# Gallus gallus ASNS (Asparagine synthetase [glutamine-hydrolyzing]) [Q5ZJU3]

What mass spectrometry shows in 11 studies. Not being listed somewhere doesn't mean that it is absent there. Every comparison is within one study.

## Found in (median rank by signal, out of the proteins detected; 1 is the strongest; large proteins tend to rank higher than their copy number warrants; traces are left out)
DF-1 cells (Gallus gallus with Infectious bursal disease virus) [no. 88 of 2900 (1 study)]
DT40 cells [no. 130 of 5100 (2 studies, 120 to 150)]
DF-1 cells [no. 120 of 2800 (1 study)]
embryonic fibroblasts [no. 320 of 2300 (1 study)]
chondrogenic micromass culture [no. 940 of 5900 (1 study)]
midbrain [no. 950 of 5800 (1 study)]
bursa of Fabricius (Gallus gallus with Reticuloendotheliosis virus) [no. 1200 of 5600 (1 study)]
brain [no. 1700 of 6300 (1 study)]
liver [no. 1700 of 3300 (2 studies, 810 to 2700)]

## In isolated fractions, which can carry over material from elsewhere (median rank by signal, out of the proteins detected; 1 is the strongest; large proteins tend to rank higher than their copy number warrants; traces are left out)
DT40 cells, chromatin [no. 260 of 4200 (1 study)]

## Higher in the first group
day 15 vs day 1 of chondrogenic culture [chondrogenic micromass cultures from chicken embryonic limb bud chondroprogenitor cells]: 4-fold (n=3)
day 6 vs day 1 of chondrogenic culture [chondrogenic micromass cultures from chicken embryonic limb bud chondroprogenitor cells]: 1.7-fold (n=3)

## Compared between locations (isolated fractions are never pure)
migrasomes (collagen) vs cell body [Gallus gallus embryo cells]: 2.2-fold lower (n=3)
migrasomes (trypsin) vs cell body [Gallus gallus embryo cells]: 2.2-fold lower (n=2)